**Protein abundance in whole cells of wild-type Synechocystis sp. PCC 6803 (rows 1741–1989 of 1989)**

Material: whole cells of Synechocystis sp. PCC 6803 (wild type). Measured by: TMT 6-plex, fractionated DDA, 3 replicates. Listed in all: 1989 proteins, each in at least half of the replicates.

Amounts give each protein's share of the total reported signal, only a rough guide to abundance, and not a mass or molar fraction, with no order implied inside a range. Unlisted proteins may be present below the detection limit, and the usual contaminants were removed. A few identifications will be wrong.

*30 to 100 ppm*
id,name
arsH,NADPH-dependent quinone reductase ArsH
cbiC,Cobalt-precorrin-8 methylmutase
cimA,(R)-citramalate synthase
cmpR,HTH-type transcriptional activator CmpR
cph1,Phytochrome-like protein Cph1
folB,Probable dihydroneopterin aldolase
hisB,Imidazoleglycerol-phosphate dehydratase
hslO,33 kDa chaperonin
kaiC2,Circadian clock protein KaiC2
moaC/mobA,Molybdenum cofactor biosynthesis bifunctional protein
murG,UDP-N-acetylglucosamine--N-acetylmuramyl-(pentapeptide) pyrophosphoryl-undecaprenol N-acetylglucosamine transferase
nrdR,Transcriptional repressor NrdR
pdxA,4-hydroxythreonine-4-phosphate dehydrogenase
pyrC,Dihydroorotase
queD,"6-carboxy-5,6,7,8-tetrahydropterin synthase"
recF,DNA replication and repair protein RecF
rnpA,Ribonuclease P protein component
rsfS,Ribosomal silencing factor RsfS
sigC,Probable RNA polymerase sigma-C factor
sll0016,probable membrane-bound lytic transglycosylase A
sll0063,Putative transport protein sll0063
sll0167,unknown protein
sll0191,Uncharacterized PKHD-type hydroxylase sll0191
sll0295,Sll0295 protein
sll0380,probable glycosyltransferase
sll0405,unknown protein
sll0406,unknown protein
sll0413,Sll0413 protein
sll0424,Sll0424 protein
sll0451,UPF0039 protein sll0451
sll0505,hypothetical protein
sll0623,unknown protein
sll0638,"periplasmic protein, function unknown"
sll0639,Sll0639 protein
sll0647,unknown protein
sll0654,alkaline phosphatase
sll0661,hypothetical protein YCF35
sll0691,Sll0691 protein
sll0704,cysteine desulfurase
sll0723,unknown protein
sll0860,Sll0860 protein
sll0886,Sll0886 protein
sll0913,Sll0913 protein
sll0981,unknown protein
sll1045,mutator MutT protein
sll1150,Sll1150 protein
sll1182,cytochrome b6-f complex alternative iron-sulfur subunit (Rieske iron sulfur protein)
sll1189,glycolate oxidase subunit GlcE
sll1254,UPF0053 protein sll1254
sll1270,periplasmic substrate-binding and integral membrane protein of the ABC-type Bgt permease for basic amino acids and glutamine BgtB
sll1291,two-component response regulator PatA subfamily
sll1374,Uncharacterized symporter sll1374
sll1429,unknown protein
sll1455,Sll1455 protein
sll1461,Sll1461 protein
sll1515,glutamine synthetase inactivating factor IF17
sll1516,Sll1516 protein
sll1524,Sll1524 protein
sll1570,unknown protein
sll1571,Sll1571 protein
sll1652,Sll1652 protein
sll1691,Sll1691 protein
sll1752,Sll1752 protein
sll1769,Thylakoid protein sll1769
sll1862,unknown protein
sll1879,Ycf55-like protein
sll1885,unknown protein
sll1902,Sll1902 protein
sll1939,unknown protein
sll1946,Sll1946 protein
sll8012,unknown protein
slr0021,Putative protease slr0021
slr0069,unknown protein
slr0114,putative PP2C-type protein phosphatase
slr0143,Uncharacterized WD repeat-containing protein slr0143
slr0149,Slr0149 protein
slr0184,unknown protein
slr0211,Slr0211 protein
slr0216,bifunctional cobalamin biosynthesis protein CobP
slr0236,similar to glutathione S-transferase
slr0242,bacterioferritin comigratory protein homolog
slr0359,Slr0359 protein
slr0402,dITP/XTP pyrophosphatase
slr0416,unknown protein
slr0445,Slr0445 protein
slr0458,unknown protein
slr0590,Slr0590 protein
slr0613,Slr0613 protein
slr0615,ATP-binding protein of ABC transporter
slr0616,unknown protein
slr0664,Slr0664 protein
slr0667,unknown protein
slr0678,Putative biopolymer transport protein ExbD
slr0681,probable sodium/calcium exchanger protein
slr0692,hypothetical protein YCF45
slr0818,Slr0818 protein
slr0878,Slr0878 protein
slr0889,Uncharacterized protein slr0889
slr0890,unknown protein
slr0897,probable endoglucanase
slr0935,Slr0935 protein
slr0957,Slr0957 protein
slr0967,Slr0967 protein
slr0981,Slr0981 protein
slr1024,fibrillin
slr1032,unknown protein
slr1053,unknown protein
slr1134,mutator MutT homolog
slr1152,Uncharacterized protein slr1152
slr1167,Uncharacterized oxidoreductase slr1167
slr1189,unknown protein
slr1216,Mg2+ transport protein
slr1236,Slr1236 protein
slr1260,Slr1260 protein
slr1336,Ca(2+)/H(+) antiporter
slr1415,Slr1415 protein
slr1462,Slr1462 protein
slr1464,UPF0026 protein slr1464
slr1478,Slr1478 protein
slr1495,Slr1495 protein
slr1498,putative hydrogenase expression/formation protein HypD
slr1507,Slr1507 protein
slr1533,Slr1533 protein
slr1576,unknown protein
slr1710,penicillin-binding protein
slr1774,unknown protein
slr1811,Slr1811 protein
slr1813,Slr1813 protein
slr1849,probable mercuric reductase
slr1926,Slr1926 protein
slr1932,unknown protein
slr1959,unknown protein
slr1991,adenylate cyclase
slr2082,cytochrome c oxidase subunit I
slr2115,unknown protein
slr5088,probable short-chain dehydrogenase
slr6103,Slr6103 protein
slr7011,unknown protein
slr7014,unknown protein
slr7041,"probable growth inhibitor, PemK-like protein"
slr7068,Slr7068 protein
ssl0410,unknown protein
ssl0788,Ssl0788 protein
ssl1918,Ssl1918 protein
ssl2717,Ssl2717 protein
ssl3044,probable ferredoxin
ssl3364,CP12 polypeptide
ssl6092,unknown protein
ssl7074,Ssl7074 protein
ssr1527,probable molybdopterin
ssr1698,Ssr1698 protein
ssr2422,Thylakoid membrane protein ssr2422
ssr2554,Ssr2554 protein
ssr9005,unknown protein
stpA,Glucosylglycerol-phosphate phosphatase
thrB,Homoserine kinase
uppS,Isoprenyl transferase

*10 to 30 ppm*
gene_or_accession,description
bioD,ATP-dependent dethiobiotin synthetase BioD
coaBC,Coenzyme A biosynthesis bifunctional protein CoaBC
cpcF,Phycocyanin alpha phycocyanobilin lyase CpcF
fni,Isopentenyl-diphosphate delta-isomerase
ggtA,Osmoprotective compounds uptake ATP-binding protein GgtA
ggtD,Osmoprotective compounds uptake permease protein GgtD
gloB,Hydroxyacylglutathione hydrolase
hliC,High light-inducible protein HliC
kdpD,Putative sensor protein KdpD
lipA2,Lipoyl synthase 2
lipB,Octanoyltransferase
phaE,Poly(3-hydroxyalkanoate) polymerase subunit PhaE
preA,Prenyl transferase
pstB2,Phosphate import ATP-binding protein PstB 2
queC,7-cyano-7-deazaguanine synthase
rnc2,Ribonuclease 3 2
rsmI,Ribosomal RNA small subunit methyltransferase I
ruvC,Crossover junction endodeoxyribonuclease RuvC
sll0108,Putative ammonium transporter sll0108
sll0146,"Integral membrane protein of the ABC-type, Nat permease for neutral amino acids"
sll0195,probable ATP-dependent protease
sll0253,Sll0253 protein
sll0396,two-component response regulator OmpR subfamily
sll0418,"2-methyl-6-phytyl-1,4-hydroquinone methyltransferase"
sll0597,Sll0597 protein
sll0676,Sll0676 protein
sll0905,Nucleoside triphosphate pyrophosphatase
sll1011,Sll1011 protein
sll1062,unknown protein
sll1087,similar to sodium/glucose cotransporter
sll1154,putative antibiotic efflux protein
sll1228,two-component hybrid sensor and regulator
sll1439,unknown protein
sll1453,nitrate/nitrite transport system ATP-binding protein
sll1462,putative hydrogenase expression/formation protein HypE
sll1489,circadian phase modifier CpmA homolog
sll1647,probable phosphinothricin N-acetyltransferase
sll1666,DnaJ-like protein
sll1872,transcriptional regulator
sll1959,probable inositol monophosphatase
sll1995,Sll1995 protein
sll2008,processing protease
sll5060,two-component hybrid sensor & regulator
slr0243,Slr0243 protein
slr0329,glucokinase
slr0351,Slr0351 protein
slr0383,Slr0383 protein
slr0407,Slr0407 protein
slr0454,RND multidrug efflux transporter
slr0545,Auxin-induced protein
slr0612,Uncharacterized RNA pseudouridine synthase slr0612
slr0845,Slr0845 protein
slr0864,ATP-binding protein of ABC transporter
slr0913,unknown protein
slr0914,unknown protein
slr0920,mutator MutT protein
slr1142,Slr1142 protein
slr1209,Slr1209 protein
slr1353,Uncharacterized protein slr1353
slr1403,unknown protein
slr1414,two-component sensor histidine kinase
slr1472,Slr1472 protein
slr1501,probable acetyltransferase
slr1520,"oxidoreductase, aldo/keto reductase family"
slr1613,Slr1613 protein
slr1653,N-acyl-L-amino acid amidohydrolase
slr1660,Slr1660 protein
slr1699,Slr1699 protein
slr1748,probable phosphoglycerate mutase
slr1861,probable sigma regulatory factor
slr2048,"periplasmic protein, function unknown"
slr9102,unknown protein
spkE,Serine/threonine-protein kinase-like protein E
ssl0105,hypothetical protein
ssl0242,Ssl0242 protein
ssl0385,hypothetical protein
ssl2148,Ssl2148 protein
ssr1238,hypothetical protein
ssr2066,hypothetical protein
truA,tRNA pseudouridine synthase A
ubiX,Flavin prenyltransferase UbiX
ureA,Urease subunit gamma

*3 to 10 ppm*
gene_or_accession,protein_name
sll0294,Sll0294 protein
sll1620,Sll1620 protein
sll1937,ferric uptake regulation protein
sll5081,Sll5081 protein
slr0147,Slr0147 protein
slr0959,Slr0959 protein
slr1577,Slr1577 protein
slr1673,Uncharacterized tRNA/rRNA methyltransferase slr1673
slr2043,zinc transport system substrate-binding protein

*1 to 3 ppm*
symbol,protein_id,name
sll1263,P74068,Uncharacterized transporter sll1263